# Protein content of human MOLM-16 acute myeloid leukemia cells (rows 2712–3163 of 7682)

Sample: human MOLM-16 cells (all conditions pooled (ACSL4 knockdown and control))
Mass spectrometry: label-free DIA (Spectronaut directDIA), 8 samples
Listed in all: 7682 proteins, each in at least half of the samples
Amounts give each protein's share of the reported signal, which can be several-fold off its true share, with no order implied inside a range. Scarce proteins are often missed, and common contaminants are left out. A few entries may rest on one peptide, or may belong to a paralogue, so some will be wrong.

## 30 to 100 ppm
ABCB10 ATP-binding cassette sub-family B member 10, mitochondrial
ABI2 Abl interactor 2
ACSF3 Malonate--CoA ligase ACSF3, mitochondrial
ACTR10 Actin-related protein 10
ADD2 Beta-adducin
ADI1 Acireductone dioxygenase
AFG2A ATPase family gene 2 protein homolog A
AGL Glycogen debranching enzyme
AKAP17A A-kinase anchor protein 17A
AKAP8 A-kinase anchor protein 8
ALCAM CD166 antigen
ALG8 Dolichyl pyrophosphate Glc1Man9GlcNAc2 alpha-1,3-glucosyltransferase
ANAPC4 Anaphase-promoting complex subunit 4
ANKFY1 Rabankyrin-5
ANKRD17 Ankyrin repeat domain-containing protein 17
AP1G2 AP-1 complex subunit gamma-like 2
ARHGAP18 Rho GTPase-activating protein 18
ARID2 AT-rich interactive domain-containing protein 2
ARMC1 Armadillo repeat-containing protein 1
ARMC10 Armadillo repeat-containing protein 10
ARMT1 Damage-control phosphatase ARMT1
ARPC1A Actin-related protein 2/3 complex subunit 1A
ASPSCR1 Tether containing UBX domain for GLUT4
ATRIP ATR-interacting protein
ATXN7L3B Ataxin-7-like protein 3B
AURKB Aurora kinase B
BAX Apoptosis regulator BAX
BCAT2 Branched-chain-amino-acid aminotransferase, mitochondrial
BCS1L Mitochondrial chaperone BCS1
BRAT1 Integrator complex assembly factor BRAT1
BTAF1 TATA-binding protein-associated factor 172
BUB1 Mitotic checkpoint serine/threonine-protein kinase BUB1
C19orf53 Leydig cell tumor 10 kDa protein homolog
C8orf34 Uncharacterized protein C8orf34
C8orf82 UPF0598 protein C8orf82
CAPN7 Calpain-7
CCDC97 Coiled-coil domain-containing protein 97
CCNB1 G2/mitotic-specific cyclin-B1
CCNB2 G2/mitotic-specific cyclin-B2
CD151 CD151 antigen
CD82 CD82 antigen
CDAN1 Codanin-1
CDC40 Pre-mRNA-processing factor 17
CDC42BPA Serine/threonine-protein kinase MRCK alpha
CDK7 Cyclin-dependent kinase 7
CHKA Choline kinase alpha
CIT Citron Rho-interacting kinase
CKAP2 Cytoskeleton-associated protein 2
CKMT1A Creatine kinase U-type, mitochondrial
CLCC1 Chloride channel CLIC-like protein 1
CLTA Clathrin light chain A
COMMD2 COMM domain-containing protein 2
COPS8 COP9 signalosome complex subunit 8
COX5B Cytochrome c oxidase subunit 5B, mitochondrial
COX7A2L Cytochrome c oxidase subunit 7A2-like, mitochondrial
CRK Adapter molecule crk
CRTAP Cartilage-associated protein
CTSL Procathepsin L
CWC27 Spliceosome-associated protein CWC27 homolog
CYB5R4 Cytochrome b5 reductase 4
DCTD Deoxycytidylate deaminase
DDX52 Probable ATP-dependent RNA helicase DDX52
DDX55 ATP-dependent RNA helicase DDX55
DGAT1 Diacylglycerol O-acyltransferase 1
DGLUCY D-glutamate cyclase, mitochondrial
DIDO1 Death-inducer obliterator 1
DLGAP5 Disks large-associated protein 5
DNAJC19 Mitochondrial import inner membrane translocase subunit TIM14
DNPH1 5-hydroxymethyl-dUMP N-hydrolase
DR1 Protein Dr1
DYNLRB1 Dynein light chain roadblock-type 1
EHBP1L1 EH domain-binding protein 1-like protein 1
EHD4 EH domain-containing protein 4
EIF2B2 Translation initiation factor eIF2B subunit beta
ELOVL1 Very long chain fatty acid elongase 1
ELOVL5 Very long chain fatty acid elongase 5
EMC4 ER membrane protein complex subunit 4
EMC7 Endoplasmic reticulum membrane protein complex subunit 7
EML3 Echinoderm microtubule-associated protein-like 3
EML4 Echinoderm microtubule-associated protein-like 4
ENOPH1 Enolase-phosphatase E1
ENY2 Transcription and mRNA export factor ENY2
EP300 Histone acetyltransferase p300
ERAL1 GTPase Era, mitochondrial
EZH2 Histone-lysine N-methyltransferase EZH2
FHOD1 FH1/FH2 domain-containing protein 1
FLYWCH2 FLYWCH family member 2
FMNL1 Formin-like protein 1
FMR1 Fragile X messenger ribonucleoprotein 1
GALC Galactocerebrosidase
GBA1 Lysosomal acid glucosylceramidase
GET4 Golgi to ER traffic protein 4 homolog
GIPC1 PDZ domain-containing protein GIPC1
GLB1 Beta-galactosidase
GNA13 Guanine nucleotide-binding protein subunit alpha-13
GOLGA3 Golgin subfamily A member 3
GSDMA Gasdermin-A
GTF2H2 General transcription factor IIH subunit 2
GTF2H4 General transcription factor IIH subunit 4
GTF3C1 General transcription factor 3C polypeptide 1
GTPBP10 GTP-binding protein 10
GYG1 Glycogenin-1
HDHD3 Haloacid dehalogenase-like hydrolase domain-containing protein 3
HIRIP3 HIRA-interacting protein 3
HK3 Hexokinase-3
HMGCL Hydroxymethylglutaryl-CoA lyase, mitochondrial
HNRNPCL3/HNRNPCL1/HNRNPCL4 Heterogeneous nuclear ribonucleoprotein C-like 3
HSD17B11 Estradiol 17-beta-dehydrogenase 11
ICAM1 Intercellular adhesion molecule 1
IFITM1 Interferon-induced transmembrane protein 1
INPPL1 Phosphatidylinositol 3,4,5-trisphosphate 5-phosphatase 2
INTS5 Integrator complex subunit 5
INTS8 Integrator complex subunit 8
IRF2BP1 Interferon regulatory factor 2-binding protein 1
ITGA4 Integrin alpha-4
JAK3 Tyrosine-protein kinase JAK3
KDM3B Lysine-specific demethylase 3B
KRT19 Keratin, type I cytoskeletal 19
KRTCAP2 Dolichyl-diphosphooligosaccharide--protein glycosyltransferase subunit KCP2
KTI12 Protein KTI12 homolog
L2HGDH L-2-hydroxyglutarate dehydrogenase, mitochondrial
LANCL2 LanC-like protein 2
LENG1 Leukocyte receptor cluster member 1
LPCAT1 Lysophosphatidylcholine acyltransferase 1
MAP2K7 Dual specificity mitogen-activated protein kinase kinase 7
MAPK3 Mitogen-activated protein kinase 3
METTL3 N(6)-adenosine-methyltransferase catalytic subunit METTL3
MFAP1 Microfibrillar-associated protein 1
MFN1 Mitofusin-1
MGMT Methylated-DNA--protein-cysteine methyltransferase
MGST3 Glutathione S-transferase 3, mitochondrial
MIX23 Protein MIX23
MMUT Methylmalonyl-CoA mutase, mitochondrial
MON2 Protein MON2 homolog
MORF4L1 Mortality factor 4-like protein 1
MPG DNA-3-methyladenine glycosylase
MRPL24 Large ribosomal subunit protein uL24m
MRPL27 Large ribosomal subunit protein bL27m
MRPL44 Large ribosomal subunit protein mL44
MRPS10 Small ribosomal subunit protein uS10m
MRPS12 Small ribosomal subunit protein uS12m
MRRF Ribosome-recycling factor, mitochondrial
MRTFB Myocardin-related transcription factor B
MT-ND2 NADH-ubiquinone oxidoreductase chain 2
MTFP1 Mitochondrial fission process protein 1
MTR Methionine synthase
NCK2 Cytoplasmic protein NCK2
NCKAP1 Nck-associated protein 1
NDUFA12 NADH dehydrogenase [ubiquinone] 1 alpha subcomplex subunit 12
NDUFS4 NADH dehydrogenase [ubiquinone] iron-sulfur protein 4, mitochondrial
NHLRC2 NHL repeat-containing protein 2
NLE1 Notchless protein homolog 1
NLN Neurolysin, mitochondrial
NOL8 Nucleolar protein 8
NOP16 Nucleolar protein 16
NSA2 Ribosome biogenesis protein NSA2 homolog
NSMCE4A Non-structural maintenance of chromosomes element 4 homolog A
NUBP1 Cytosolic Fe-S cluster assembly factor NUBP1
NUDT4B Diphosphoinositol polyphosphate phosphohydrolase NUDT4B
NUFIP2 FMR1-interacting protein NUFIP2
ORMDL2 ORM1-like protein 2
OSBPL6 Oxysterol-binding protein-related protein 6
PDCD2L Programmed cell death protein 2-like
PDCL Phosducin-like protein
PDCL3 Phosducin-like protein 3
PEX11B Peroxisomal membrane protein 11B
PFDN2 Prefoldin subunit 2
PHKA2 Phosphorylase b kinase regulatory subunit alpha, liver isoform
PIP4K2C Phosphatidylinositol 5-phosphate 4-kinase type-2 gamma
PITPNA Phosphatidylinositol transfer protein alpha isoform
PITPNM2 Membrane-associated phosphatidylinositol transfer protein 2
PLA2G4A Cytosolic phospholipase A2
PLEK Pleckstrin
PNPLA6 Patatin-like phospholipase domain-containing protein 6
POFUT1 GDP-fucose protein O-fucosyltransferase 1
POLR2L DNA-directed RNA polymerases I, II, and III subunit RPABC5
POLR3F DNA-directed RNA polymerase III subunit RPC6
PPFIBP1 Liprin-beta-1
PPIL4 Peptidyl-prolyl cis-trans isomerase-like 4
PPM1B Protein phosphatase 1B
PPOX Protoporphyrinogen oxidase
PRKRA Interferon-inducible double-stranded RNA-dependent protein kinase activator A
PRPF38B Pre-mRNA-splicing factor 38B
PRTFDC1 Phosphoribosyltransferase domain-containing protein 1
PSME3IP1 PSME3-interacting protein
PTGS1 Prostaglandin G/H synthase 1
PTP4A2 Protein tyrosine phosphatase type IVA 2
QNG1 Queuosine 5'-phosphate N-glycosylase/hydrolase
QPRT Nicotinate-nucleotide pyrophosphorylase [carboxylating]
RAB35 Ras-related protein Rab-35
RAB37 Ras-related protein Rab-37
RASSF2 Ras association domain-containing protein 2
RBM19 Probable RNA-binding protein 19
RBM33 RNA-binding protein 33
RBM34 RNA-binding protein 34
RCC1L RCC1-like G exchanging factor-like protein
RCN1 Reticulocalbin-1
RDH14 Retinol dehydrogenase 14
REXO4 RNA exonuclease 4
RFT1 Man(5)GlcNAc(2)-PP-dolichol translocation protein RFT1
RHAG Ammonium transporter Rh type A
RIC8A Chaperone Ric-8A
RIOK3 Serine/threonine-protein kinase RIO3
RIPK1 Receptor-interacting serine/threonine-protein kinase 1
RNASEH2C Ribonuclease H2 subunit C
RNGTT mRNA-capping enzyme
RP2 Protein XRP2
RPL37A Large ribosomal subunit protein eL43
RPP14 Ribonuclease P protein subunit p14
RPS6KB2 Ribosomal protein S6 kinase beta-2
RRBP1 Ribosome-binding protein 1
RUSF1 RUS family member 1
S100A4 Protein S100-A4
SAMSN1 SAM domain-containing protein SAMSN-1
SCO2 Protein SCO2 homolog, mitochondrial
SDHD Succinate dehydrogenase [ubiquinone] cytochrome b small subunit, mitochondrial
SEC16A Protein transport protein Sec16A
SEC24B Protein transport protein Sec24B
SELENOI Ethanolaminephosphotransferase 1
SETD3 Actin-histidine N-methyltransferase
SFSWAP Splicing factor, suppressor of white-apricot homolog
SHPK Sedoheptulokinase
SIPA1 Signal-induced proliferation-associated protein 1
SLC25A1 Tricarboxylate transport protein, mitochondrial
SLC25A23 Mitochondrial adenyl nucleotide antiporter SLC25A23
SLC38A5 Sodium-coupled neutral amino acid transporter 5
SPC25 Kinetochore protein Spc25
SREK1 Splicing regulatory glutamine/lysine-rich protein 1
STAT6 Signal transducer and activator of transcription 6
STK3 Serine/threonine-protein kinase 3
STK35 Serine/threonine-protein kinase 35
STK4 Serine/threonine-protein kinase 4
STON2 Stonin-2
SUPV3L1 ATP-dependent RNA helicase SUPV3L1, mitochondrial
SURF1 Surfeit locus protein 1
SUZ12 Polycomb protein SUZ12
SZRD1 SUZ RNA-binding domain-containing
TACO1 Translational activator of cytochrome c oxidase 1
TAP2 Antigen peptide transporter 2
TFIP11 Tuftelin-interacting protein 11
TIMM23 Mitochondrial import inner membrane translocase subunit Tim23
TIMM29 Mitochondrial import inner membrane translocase subunit Tim29
TINF2 TERF1-interacting nuclear factor 2
TK1 Thymidine kinase, cytosolic
TMBIM6 Bax inhibitor 1
TMEM11 Transmembrane protein 11, mitochondrial
TMEM245 Transmembrane protein 245
TMOD3 Tropomodulin-3
TOLLIP Toll-interacting protein
TPT1 Translationally-controlled tumor protein
TRABD TraB domain-containing protein
TRMT1L tRNA (guanine(27)-N(2))-dimethyltransferase
TSEN34 tRNA-splicing endonuclease subunit Sen34
TTC1 Tetratricopeptide repeat protein 1
TTF2 Transcription termination factor 2
TXLNG Gamma-taxilin
TXNIP Thioredoxin-interacting protein
UBR5 E3 ubiquitin-protein ligase UBR5
UBXN6 UBX domain-containing protein 6
UTP18 U3 small nucleolar RNA-associated protein 18 homolog
UTP25 U3 small nucleolar RNA-associated protein 25 homolog
VAV1 Proto-oncogene vav
VPS18 Vacuolar protein sorting-associated protein 18 homolog
VPS33B Vacuolar protein sorting-associated protein 33B
VPS45 Vacuolar protein sorting-associated protein 45
VPS50 Syndetin
VPS72 Vacuolar protein sorting-associated protein 72 homolog
VTI1B Vesicle transport through interaction with t-SNAREs homolog 1B
WDR26 WD repeat-containing protein 26
WDR36 WD repeat-containing protein 36
WDR74 WD repeat-containing protein 74
WRN Bifunctional 3'-5' exonuclease/ATP-dependent helicase WRN
XAB2 Pre-mRNA-splicing factor SYF1
XPO4 Exportin-4
YEATS4 YEATS domain-containing protein 4
YJU2 Splicing factor YJU2
ZC3H6 Zinc finger CCCH domain-containing protein 6
ZC3HC1 Zinc finger C3HC-type protein 1
ZEB2 Zinc finger E-box-binding homeobox 2
ZMYND8 MYND-type zinc finger-containing chromatin reader ZMYND8
ZNF638 Zinc finger protein 638

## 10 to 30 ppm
ABI1 Abl interactor 1
ACSM3 Acyl-coenzyme A synthetase ACSM3, mitochondrial
AGMAT Guanidino acid hydrolase, mitochondrial
ALG1 Chitobiosyldiphosphodolichol beta-mannosyltransferase
ALG5 Dolichyl-phosphate beta-glucosyltransferase
ALKBH5 RNA demethylase ALKBH5
APIP Methylthioribulose-1-phosphate dehydratase
APOO MICOS complex subunit MIC26
ARAF Serine/threonine-protein kinase A-Raf
ARHGAP15 Rho GTPase-activating protein 15
ATG101 Autophagy-related protein 101
BCKDHB 2-oxoisovalerate dehydrogenase subunit beta, mitochondrial
BRCC3 Lys-63-specific deubiquitinase BRCC36
BRD3 Bromodomain-containing protein 3
BUD13 BUD13 homolog
C2orf49 Ashwin
CASP3 Caspase-3
CCNT1 Cyclin-T1
CDS2 Phosphatidate cytidylyltransferase 2
CENPV Centromere protein V
CHD8 Chromodomain-helicase-DNA-binding protein 8
CNOT10 CCR4-NOT transcription complex subunit 10
COG2 Conserved oligomeric Golgi complex subunit 2
COG6 Conserved oligomeric Golgi complex subunit 6
COQ8A Atypical kinase COQ8A, mitochondrial
CPNE2 Copine-2
CREG1 Protein CREG1
CTNNA1 Catenin alpha-1
CTU1 Cytoplasmic tRNA 2-thiolation protein 1
CUL4A Cullin-4A
DDX10 Probable ATP-dependent RNA helicase DDX10
DDX28 Probable ATP-dependent RNA helicase DDX28
DGKZ Diacylglycerol kinase zeta
DHX29 ATP-dependent RNA helicase DHX29
DHX35 Probable ATP-dependent RNA helicase DHX35
DHX8 ATP-dependent RNA helicase DHX8
DMAC1 Distal membrane-arm assembly complex protein 1
DNTTIP2 Deoxynucleotidyltransferase terminal-interacting protein 2
DPM3 Dolichol-phosphate mannosyltransferase subunit 3
DYNC1LI2 Cytoplasmic dynein 1 light intermediate chain 2
EARS2 Nondiscriminating glutamyl-tRNA synthetase EARS2, mitochondrial
EBNA1BP2 Probable rRNA-processing protein EBP2
ECE1 Endothelin-converting enzyme 1
EEA1 Early endosome antigen 1
EFL1 Elongation factor-like GTPase 1
EHHADH Peroxisomal bifunctional enzyme
ELF1 ETS-related transcription factor Elf-1
ELP2 Elongator complex protein 2
EMD Emerin
EML2 Echinoderm microtubule-associated protein-like 2
EPHB3 Ephrin type-B receptor 3
ESF1 ESF1 homolog
ETFDH Electron transfer flavoprotein-ubiquinone oxidoreductase, mitochondrial
FASTKD3 FAST kinase domain-containing protein 3, mitochondrial
FRRS1 Ferric-chelate reductase 1
FYTTD1 UAP56-interacting factor
G6PC3 Glucose-6-phosphatase 3
GALE UDP-glucose 4-epimerase
GALNT1 Polypeptide N-acetylgalactosaminyltransferase 1
GK Glycerol kinase
GM2A Ganglioside GM2 activator
GNL3L Guanine nucleotide-binding protein-like 3-like protein
GPAA1 GPI-anchor transamidase component GPAA1
H3C1 Histone H3.1
HAUS5 HAUS augmin-like complex subunit 5
HCCS Holocytochrome c-type synthase
HERC4 Probable E3 ubiquitin-protein ligase HERC4
HGS Hepatocyte growth factor-regulated tyrosine kinase substrate
HIF1AN Hypoxia-inducible factor 1-alpha inhibitor
HSD17B8 (3R)-3-hydroxyacyl-CoA dehydrogenase
HSDL2 Hydroxysteroid dehydrogenase-like protein 2
HTATSF1 17S U2 SnRNP complex component HTATSF1
IGBP1 Immunoglobulin-binding protein 1
INCENP Inner centromere protein
ITGA5 Integrin alpha-5
ITPR2 Inositol 1,4,5-trisphosphate-gated calcium channel ITPR2
ITSN2 Intersectin-2
JAK2 Tyrosine-protein kinase JAK2
KAT7 Histone acetyltransferase KAT7
KATNB1 Katanin p80 WD40 repeat-containing subunit B1
KIF13B Kinesin-like protein KIF13B
KMT2B Histone-lysine N-methyltransferase 2B
LMAN2L VIP36-like protein
LOXL3 Lysyl oxidase homolog 3
MAD1L1 Mitotic spindle assembly checkpoint protein MAD1
MED20 Mediator of RNA polymerase II transcription subunit 20
MEN1 Menin
MOB2 MOB kinase activator 2
MOB4 MOB-like protein phocein
MRPL48 Large ribosomal subunit protein mL48
MRPS14 Small ribosomal subunit protein uS14m
MRPS21 Small ribosomal subunit protein bS21m
MVD Diphosphomevalonate decarboxylase
MYCBP2 E3 ubiquitin-protein ligase MYCBP2
MYD88 Myeloid differentiation primary response protein MyD88
NADK NAD kinase
NDUFAF2 NADH dehydrogenase [ubiquinone] 1 alpha subcomplex assembly factor 2
NELFCD Negative elongation factor C/D
NIPSNAP1 Protein NipSnap homolog 1
NRM Nurim
NUDT2 Bis(5'-nucleosyl)-tetraphosphatase [asymmetrical]
NUSAP1 Nucleolar and spindle-associated protein 1
OBSCN Obscurin
OGFOD1 Prolyl 3-hydroxylase OGFOD1
ORC5 Origin recognition complex subunit 5
P4HA1 Prolyl 4-hydroxylase subunit alpha-1
PARN Poly(A)-specific ribonuclease PARN
PAXX Protein PAXX
PECAM1 Platelet endothelial cell adhesion molecule
PELO Protein pelota homolog
PIEZO1 Piezo-type mechanosensitive ion channel component 1
PLCH1 1-phosphatidylinositol 4,5-bisphosphate phosphodiesterase eta-1
PNKD Probable thioesterase PNKD
POLR1F DNA-directed RNA polymerase I subunit RPA43
POLR3A DNA-directed RNA polymerase III subunit RPC1
POM121C Nuclear envelope pore membrane protein POM 121C
PPIP5K2 Inositol hexakisphosphate and diphosphoinositol-pentakisphosphate kinase 2
PPM1A Protein phosphatase 1A
PPP4R1 Serine/threonine-protein phosphatase 4 regulatory subunit 1
PPP4R3B Serine/threonine-protein phosphatase 4 regulatory subunit 3B
PPT2 Lysosomal thioesterase PPT2
PSMD10 26S proteasome non-ATPase regulatory subunit 10
PTDSS2 Phosphatidylserine synthase 2
PTER N-acetyltaurine hydrolase
PXMP2 Peroxisomal membrane protein 2
RAB28 Ras-related protein Rab-28
RAB2B Ras-related protein Rab-2B
RAB33A Ras-related protein Rab-33A
RABGEF1 Rab5 GDP/GTP exchange factor
RABGGTA Geranylgeranyl transferase type-2 subunit alpha
RABL3 Rab-like protein 3
RASAL3 RAS protein activator like-3
RFC1 Replication factor C subunit 1
RNF123 E3 ubiquitin-protein ligase RNF123
RPAP1 RNA polymerase II-associated protein 1
RPS6KA4 Ribosomal protein S6 kinase alpha-4
RREB1 Ras-responsive element-binding protein 1
RRP8 Ribosomal RNA-processing protein 8
S100A6 Protein S100-A6
SGTA Small glutamine-rich tetratricopeptide repeat-containing protein alpha
SHOC2 Leucine-rich repeat protein SHOC-2
SIN3A Paired amphipathic helix protein Sin3a
SIRPB1 Signal-regulatory protein beta-1
SKIC2 Superkiller complex protein 2
SMAD2 Mothers against decapentaplegic homolog 2
SMC5 Structural maintenance of chromosomes protein 5
SNIP1 Smad nuclear-interacting protein 1
SRBD1 S1 RNA-binding domain-containing protein 1
SRP19 Signal recognition particle 19 kDa protein
STAU2 Double-stranded RNA-binding protein Staufen homolog 2
STX18 Syntaxin-18
STX4 Syntaxin-4
STX5 Syntaxin-5
TERF2 Telomeric repeat-binding factor 2
TFB1M Dimethyladenosine transferase 1, mitochondrial
TMEM167A Protein kish-A
TMEM70 Transmembrane protein 70, mitochondrial
TRAPPC2L Trafficking protein particle complex subunit 2-like protein
TRIM21 E3 ubiquitin-protein ligase TRIM21
TRIM24 Transcription intermediary factor 1-alpha
TRIM4 E3 ubiquitin-protein ligase TRIM4
TUBGCP4 Gamma-tubulin complex component 4
UBE2L6 Ubiquitin/ISG15-conjugating enzyme E2 L6
UBFD1 Ubiquitin domain-containing protein UBFD1
UBR7 Putative E3 ubiquitin-protein ligase UBR7
UBXN7 UBX domain-containing protein 7
UQCRB Cytochrome b-c1 complex subunit 7
VAC14 Protein VAC14 homolog
YIPF4 Protein YIPF4
ZC3H4 Zinc finger CCCH domain-containing protein 4
ZMYM4 Zinc finger MYM-type protein 4